Pseudomonas aeruginosa 2-dehydro-3-deoxy-phosphogluconate aldolase (eda)

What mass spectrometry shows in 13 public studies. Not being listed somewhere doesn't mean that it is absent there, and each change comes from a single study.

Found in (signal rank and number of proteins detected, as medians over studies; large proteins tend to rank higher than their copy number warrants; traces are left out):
* cultured cells — rank 690 of 2800 (10 studies, middle half 530 to 910)
* intracellular in epithelial cells (Pseudomonas aeruginosa with Homo sapiens) — rank 1000 of 4200 (1 study)
* cultured cells (Pseudomonas aeruginosa with Pseudomonas phage phiKZ) — rank 1200 of 3300 (1 study)
* cultured cells (Pseudomonas aeruginosa with Pseudomonas phage WCHPA-P1) — rank 2300 of 3400 (1 study)

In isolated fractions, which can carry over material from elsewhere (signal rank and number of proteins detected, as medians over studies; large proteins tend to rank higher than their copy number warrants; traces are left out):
* cultured cells, soluble fraction — rank 550 of 2200 (1 study)

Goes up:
* oxaborole-resistant mutant 10 vs wild type — Pseudomonas aeruginosa cultured in LB medium to early stationary phase — 1.6-fold (n=4)
* oxaborole-resistant mutant 11 vs wild type — Pseudomonas aeruginosa cultured in LB medium to early stationary phase — 1.5-fold (n=4)

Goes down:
* hydrogen peroxide (2 h) vs untreated 2 h control — Pseudomonas aeruginosa clinical isolate LESB58 grown in cation-adjusted Mueller-Hinton broth — 1.7-fold (n=4)

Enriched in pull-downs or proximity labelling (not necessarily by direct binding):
* DXPS-ABP 1 adduct pull-down vs biotin control — pull-downs from Pseudomonas aeruginosa PAO1 lysate with immobilized DXPS-ABP 1 adducts — 2.4-fold (n=3, technical repeats)